**Oryza sativa Os12g0528400, Os12g0528400 protein**

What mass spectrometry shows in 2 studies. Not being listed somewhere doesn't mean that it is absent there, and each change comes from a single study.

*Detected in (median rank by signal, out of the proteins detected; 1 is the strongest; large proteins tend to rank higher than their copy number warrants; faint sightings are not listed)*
- shoot: rank 2700 of 4300 (1 study)
- shoot (Oryza sativa with Rhizoctonia solani): rank 2800 of 4300 (1 study)
- leaf: rank 4100 of 6200 (1 study)